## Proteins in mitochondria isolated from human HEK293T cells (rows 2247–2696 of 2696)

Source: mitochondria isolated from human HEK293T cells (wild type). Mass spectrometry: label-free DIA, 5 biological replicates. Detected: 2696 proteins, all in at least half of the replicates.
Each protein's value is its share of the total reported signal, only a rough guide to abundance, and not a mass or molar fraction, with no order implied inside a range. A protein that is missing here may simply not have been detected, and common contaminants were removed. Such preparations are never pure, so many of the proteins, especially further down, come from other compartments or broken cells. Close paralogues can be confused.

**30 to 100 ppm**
gene	annotated_in
AADAT	mitochondrion
ABCE1	cytoplasm and mitochondrion
ABCF1	cytoplasm and nucleus
ALKBH5	nucleus
ANGEL1	
ANK3	cytoplasm and cytoskeleton
ANKRD46	membrane
AP2A2	cell membrane and membrane
ARCN1	cytoplasm and Golgi
ARFGAP1	cytoplasm and Golgi
ARHGEF2	cytoplasm and cytoskeleton
ARPC2	cytoplasm and cytoskeleton
ATP2B4	cell membrane and cell projection
AURKB	nucleus and chromosome
B4GALT7	Golgi
BAZ1B	nucleus
BET1L	Golgi
BUB3	nucleus and chromosome
C8orf33	
CACHD1	membrane
CACNA2D1	membrane and cell membrane
CACYBP	nucleus and cytoplasm
CAMK2D	cell membrane and sarcolemma
CAMK2G	sarcoplasmic reticulum membrane
CAP1	cell membrane
CBX5	nucleus and chromosome
CCAR2	nucleus and cytoplasm
CDC37	cytoplasm
CDCA3	cytoplasm and cytosol
CEP120	cytoplasm and cytoskeleton
CEP43	cytoplasm and cytoskeleton
CEP57	nucleus and cytoplasm
CGN	cell junction and tight junction
CHMP4B	cytoplasm and cytosol
CLINT1	cytoplasm and perinuclear region
CNN3	
CNTROB	cytoplasm and cytoskeleton
COIL	nucleus and cajal body
COL4A2	secreted and extracellular space
CPSF1	nucleus and nucleoplasm
CPSF4	nucleus
CPVL	
CRELD2	endoplasmic reticulum
CROT	peroxisome
CUL2	nucleus
CYRIB	membrane and mitochondrion
DAZAP1	cytoplasm and nucleus
DCAF13	nucleus and nucleolus
DCTN2	cytoplasm and cytoskeleton
DDX23	nucleus and chromosome
DDX39A	nucleus and cytoplasm
DDX49	nucleus and nucleolus
DDX52	nucleus and nucleolus
DDX55	nucleus and nucleoplasm
DDX56	nucleus and nucleolus
DHRS1	endoplasmic reticulum
DHX37	nucleus and nucleolus
DHX8	nucleus
DIPK1B	endoplasmic reticulum
DIPK2A	cytoplasmic vesicle and copi-coated vesicle
DNAJB14	endoplasmic reticulum and nucleus
DNAJB6	cytoplasm and perinuclear region
DNAJC13	early endosome and early endosome membrane
DSTN	
DTD1	nucleus and cytoplasm
EBAG9	Golgi
EDC4	cytoplasm and p-body
EIF1	cytoplasm
EIF1AY	cytoplasm
EIF3A	cytoplasm
EIF3E	cytoplasm and nucleus
EIF3F	cytoplasm
EIF3G	cytoplasm and nucleus
EIF3I	cytoplasm
EIF3L	cytoplasm
EIF3M	cytoplasm
ENSA	cytoplasm
EPB41L5	cytoplasm and cell junction
FARSA	cytoplasm
FEM1B	cytoplasm and nucleus
FKBP9	endoplasmic reticulum
FKRP	Golgi and secreted
FLVCR1	cell membrane and mitochondrion
FOXRED2	endoplasmic reticulum
FUCA2	secreted
FUT8	Golgi
G3BP2	cytoplasm and stress granule
GDI2	cytoplasm and membrane
GLDC	mitochondrion
GLYR1	nucleus and chromosome
GNB2	cytoplasm and perinuclear region
GORASP2	Golgi and endoplasmic reticulum
GRAMD1A	endoplasmic reticulum and cell membrane
GSN	cytoplasm and cytoskeleton
GTF2E1	nucleus
GTPBP4	nucleus and nucleolus
HEATR1	nucleus and nucleolus
HEXA	lysosome
HNRNPUL1	nucleus
IFNGR1	cell membrane
IGF1R	cell membrane
IGSF8	cell membrane
INCENP	nucleus and chromosome
ITPR2	endoplasmic reticulum and cytoplasmic vesicle
KHDRBS1	nucleus and cytoplasm
KIAA2013	membrane
KIRREL1	cell membrane
KPNA3	cytoplasm and nucleus
KRI1	
KRR1	nucleus and nucleolus
LAMTOR5	lysosome and cytoplasm
LAS1L	nucleus and nucleolus
LMF2	endoplasmic reticulum
LRIG1	cell membrane
LRRFIP2	
LSM8	nucleus
LSR	cell membrane and cell junction
MAN1A1	Golgi
MANEA	Golgi
MAOA	mitochondrion
MAP4	cytoplasm and cytoskeleton
MAPRE1	cytoplasm and cytoskeleton
MCM2	nucleus and chromosome
MCM5	nucleus and chromosome
MCM6	nucleus and chromosome
MDC1	nucleus and chromosome
MFSD3	membrane
MIB1	cytoplasm and cytoskeleton
MIGA2	mitochondrion
MKI67	chromosome and nucleus
MORF4L1	nucleus
MORF4L2	nucleus
MOSPD2	endoplasmic reticulum
MPP2	cytoplasm and cytoskeleton
MRM1	mitochondrion
MSN	cell membrane and cytoplasm
MTFR2	mitochondrion
MTRFR	mitochondrion
MYH11	melanosome
NASP	cytoplasm and nucleus
NCBP1	nucleus and cytoplasm
NCOA5	nucleus
NCR3LG1	cell membrane
NHERF2	endomembrane system and nucleus
NIN	cytoplasm and cytoskeleton
NKAP	nucleus
NOC4L	nucleus and nucleolus
NOL11	nucleus and nucleolus
NOL6	nucleus and nucleolus
NOP10	nucleus and nucleolus
NOTCH2	cell membrane and nucleus
NSD2	nucleus and chromosome
NUP188	nucleus and nuclear pore complex
NUS1	endoplasmic reticulum
NVL	nucleus and nucleoplasm
P3H4	endoplasmic reticulum
PAFAH1B3	cytoplasm
PDCD6	endoplasmic reticulum and cytoplasmic vesicle
PEX10	peroxisome
PEX13	peroxisome
PGM1	cytoplasm
PIAS1	nucleus and pml body
PIN4	nucleus and nucleolus
PLK1	nucleus and chromosome
PLXNA1	cell membrane
PLXNB2	cell membrane
PNP	cytoplasm
POLDIP3	nucleus and cytoplasm
POLR1G	nucleus and nucleolus
POLR2E	nucleus and nucleolus
PPAN	nucleus and nucleolus
PPIL1	nucleus
PPT1	lysosome and secreted
PQBP1	nucleus and cytoplasmic granule
PRP4K	nucleus and chromosome
PRRC1	Golgi and cytoplasm
PSMB2	cytoplasm and nucleus
PSME3	nucleus and cytoplasm
PTP4A1	cell membrane and early endosome
PUM1	cytoplasm and p-body
PWP1	nucleus and nucleolus
PWP2	nucleus and nucleolus
PYGL	cytoplasm and cytosol
RAB11FIP5	cytoplasm and recycling endosome membrane
RAB2B	cell membrane and endoplasmic reticulum
RAD21	nucleus and chromosome
RAI14	cytoplasm and cytoskeleton
RAVER1	nucleus and cytoplasm
RBM15	nucleus and nucleoplasm
RBM42	nucleus and cytoplasm
RBX1	cytoplasm and nucleus
RETSAT	endoplasmic reticulum
RFC1	nucleus
RHOB	late endosome membrane and cell membrane
RIF1	nucleus and chromosome
RINT1	cytoplasm and endoplasmic reticulum
RIOX2	nucleus and nucleolus
RNF2	nucleus and cytoplasm
RNMT	nucleus
ROMO1	mitochondrion
RPL22L1	
RPS19BP1	nucleus and nucleolus
RRM1	cytoplasm
RRP9	nucleus and nucleolus
SAR1B	endoplasmic reticulum and Golgi
SARS1	cytoplasm and nucleus
SCAF4	nucleus
SCARF2	membrane
SDC2	membrane
SDE2	nucleus and cytoplasm
SEC11C	endoplasmic reticulum
SEC22A	endoplasmic reticulum
SEH1L	chromosome and centromere
SELENOO	mitochondrion
SELENOS	endoplasmic reticulum and cytoplasm
SENP2	nucleus and nuclear pore complex
SERAC1	mitochondrion and endoplasmic reticulum
SIRT5	mitochondrion and cytoplasm
SLC1A3	cell membrane
SLC20A1	cell membrane
SLC25A38	mitochondrion
SLC25A42	mitochondrion
SLC30A5	Golgi and cytoplasmic vesicle
SLC35F2	membrane
SLC44A1	cell membrane and mitochondrion
SLC4A7	basolateral cell membrane and apical cell membrane
SMARCA4	nucleus
SNRNP40	nucleus
SNRPF	cytoplasm and cytosol
SORT1	Golgi and endosome membrane
SPTB	cytoplasm and cytoskeleton
SRPK1	cytoplasm and nucleus
STAU1	cytoplasm and rough endoplasmic reticulum
STOM	cell membrane and cytoplasm
STX3	apical cell membrane and nucleus
SULF1	endoplasmic reticulum and Golgi
SUPT5H	nucleus
SYAP1	cytoplasm and perinuclear region
TACC1	cytoplasm and nucleus
TLN1	cell projection and ruffle membrane
TMEM186	mitochondrion
TMEM209	membrane and nucleus
TMEM41B	endoplasmic reticulum and endomembrane system
TMT1B	endoplasmic reticulum and lipid droplet
TMX4	nucleus and endoplasmic reticulum
TOM1	cytoplasm and endosome membrane
TPBG	cell membrane
TPP1	lysosome and melanosome
TUBA8	cytoplasm and cytoskeleton
TXNDC15	cell projection and cilium membrane
UBAP2L	nucleus and chromosome
UNG	mitochondrion and nucleus
USE1	endoplasmic reticulum
USP20	cytoplasm and endoplasmic reticulum
UTP15	nucleus and nucleolus
UTP3	nucleus and nucleolus
UXS1	Golgi
VBP1	cytoplasm and nucleus
VPS45	Golgi and endosome membrane
VTA1	cytoplasm and endosome membrane
WDR1	cytoplasm and cytoskeleton
WDR18	nucleus and nucleolus
WDR3	nucleus and nucleolus
XPO1	cytoplasm and nucleus
YTHDF2	cytoplasm and cytosol
YWHAG	cytoplasm and cytosol
YWHAH	
ZC3H15	cytoplasm and nucleus
ZC3H18	nucleus
ZC3HAV1	cytoplasm and nucleus
ZFR	nucleus and cytoplasm

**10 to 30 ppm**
gene	annotated_in
ADD2	cytoplasm and cytoskeleton
AFDN	cell junction and adherens junction
AGAP3	cytoplasm
ANGEL2	
ANTKMT	mitochondrion
ANXA7	
AP1S1	Golgi and cytoplasmic vesicle membrane
ATL1	endoplasmic reticulum and Golgi
ATP6V1H	cytoplasmic vesicle and clathrin-coated vesicle membrane
ATXN10	cytoplasm and perinuclear region
ATXN2	cytoplasm
BAZ1A	nucleus
BOD1	cytoplasm and cytoskeleton
CAD	cytoplasm and nucleus
CCNL1	nucleus and nucleoplasm
CCP110	cytoplasm and cytoskeleton
CDC73	nucleus
CEP170	cytoplasm and cytoskeleton
CEP192	cytoplasm and cytoskeleton
CEP350	cytoplasm and cytoskeleton
CHAMP1	nucleus and chromosome
CHLSN	secreted
CHST14	Golgi
CKAP5	cytoplasm and cytoskeleton
COL6A1	secreted and extracellular space
CSE1L	cytoplasm and nucleus
CSTF3	nucleus
CTCF	nucleus and nucleoplasm
CUL1	
CUSTOS	nucleus
DDX10	cytoplasm and nucleus
DGKE	membrane and cytoplasm
DHX29	cytoplasm
DHX36	nucleus and cytoplasm
DMD	cell membrane and sarcolemma
DNAJC16	endoplasmic reticulum
DNAJC5	cytoplasm and cytosol
DYNC1LI1	cytoplasm and chromosome
ECT2	nucleus and cytoplasm
EIF4ENIF1	cytoplasm and p-body
ELOA	nucleus
EPHA4	cell membrane and cell projection
ERAP1	endoplasmic reticulum
EXOSC6	cytoplasm and nucleus
FAM114A2	
FAM241B	membrane
FARP1	cell membrane and synapse
FYN	cytoplasm and nucleus
GALNT7	Golgi
GCN1	cytoplasm
GFPT1	
GJA1	cell membrane and cell junction
GPC4	cell membrane and secreted
GPR107	cell membrane and Golgi
H1-5	nucleus and chromosome
HCFC1	cytoplasm and nucleus
HDGF	nucleus and cytoplasm
HEBP2	cytoplasm and mitochondrion
HERC2	cytoplasm and cytoskeleton
HLA-B	cell membrane and endoplasmic reticulum
HLA-F	cell membrane and early endosome membrane
HMGA2	nucleus
HMGN5	nucleus
HOXA5	nucleus
HOXB6	nucleus
IPO7	cytoplasm and nucleus
IQCB1	cytoplasm and cytoskeleton
IST1	cytoplasmic vesicle and cytoplasm
ITPR3	endoplasmic reticulum and cytoplasmic vesicle
KIAA0319L	cytoplasmic granule membrane and Golgi
KPNA6	
LTA4H	cytoplasm
MAN2A1	Golgi
MARK2	cell membrane and cytoplasm
MCM7	nucleus and chromosome
MED4	nucleus
MEN1	nucleus
MGAT1	Golgi and cytoplasm
MTMR1	cell membrane and cytoplasm
NAP1L4	nucleus and cytoplasm
NOC3L	nucleus and nucleolus
NOL10	nucleus and nucleolus
NOSIP	cytoplasm and nucleus
NUCKS1	nucleus and chromosome
NUFIP2	nucleus and cytoplasm
NUP50	nucleus and nuclear pore complex
OTUB1	cytoplasm
PALS1	Golgi and cell membrane
PDS5B	nucleus
PEA15	cytoplasm
PELP1	nucleus and nucleolus
PFDN5	nucleus and cytoplasm
PHIP	nucleus
PKD2	cell projection and cilium membrane
PLCD3	membrane and cytoplasm
PNO1	nucleus and nucleolus
PODXL2	membrane
POLR1C	nucleus and nucleolus
POLR2A	nucleus and cytoplasm
PPDPF	
PPP1R12A	cytoplasm and cytoskeleton
PRKD3	cytoplasm and membrane
PSEN2	endoplasmic reticulum and Golgi
PSMA7	cytoplasm and nucleus
PSMD14	
PSMD3	
PSMD7	
PTBP2	nucleus
PUM3	nucleus and nucleolus
PXMP4	peroxisome
RAB3B	cell membrane and Golgi
RACGAP1	nucleus and cytoplasm
RANBP6	cytoplasm and nucleus
RBM22	nucleus and cytoplasm
RBMX2	nucleus
RFC3	nucleus
RNF170	endoplasmic reticulum
RPRD1B	nucleus
SEC16A	endoplasmic reticulum and Golgi
SENP3	nucleus and nucleolus
SETD9	
SFXN3	mitochondrion
SLC12A9	cell membrane and lysosome
SLC4A2	apical cell membrane and basolateral cell membrane
SLTM	nucleus
SMARCA1	nucleus and chromosome
SMARCE1	nucleus
SNW1	nucleus
SPATA20	secreted
SPECC1L	cytoplasm and cytoskeleton
SQSTM1	cytoplasmic vesicle and autophagosome
STRAP	cytoplasm and nucleus
STRN3	cytoplasm and membrane
STXBP1	cytoplasm and cytosol
STXBP2	
SUN1	nucleus
TAF15	nucleus and cytoplasm
TAPT1	cytoplasm and cytoskeleton
TBC1D10B	cytoplasm and cell membrane
TBC1D31	cytoplasm and cytoskeleton
TBCB	cytoplasm and cytoskeleton
TJP2	cell junction and adherens junction
TMEM161A	membrane
TMEM245	membrane
TNFRSF10B	membrane
TNPO1	cytoplasm and nucleus
TXNRD1	cytoplasm and nucleus
TYSND1	peroxisome
UBIAD1	endoplasmic reticulum and Golgi
UIMC1	nucleus
USP19	endoplasmic reticulum
UTP20	nucleus and nucleolus
UTP6	nucleus and nucleolus
VEZT	cell membrane and cell projection
VPS35	cytoplasm and membrane
XAB2	nucleus
ZC3H11A	nucleus
ZC3H14	nucleus and cytoplasm
ZNF24	nucleus
ZNF281	nucleus
ZNF638	nucleus

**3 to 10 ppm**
symbol	annotated_in
AKAP8	nucleus and nucleolus
ANXA4	zymogen granule membrane
COPG2	cytoplasm and cytosol
DDX46	nucleus and cajal body
EPHB4	cell membrane
ITGA2	membrane
KIF5B	cytoplasm and cytoskeleton
KLF16	nucleus
LARP7	nucleus and nucleoplasm
NEDD1	cytoplasm and cytoskeleton
SLC27A3	mitochondrion
SUMF1	endoplasmic reticulum
THOC2	nucleus and cytoplasm
TMEM131	membrane
YY1	nucleus
ZFP91	nucleus

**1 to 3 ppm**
symbol	annotated_in
BABAM1	cytoplasm and nucleus
MECP2	nucleus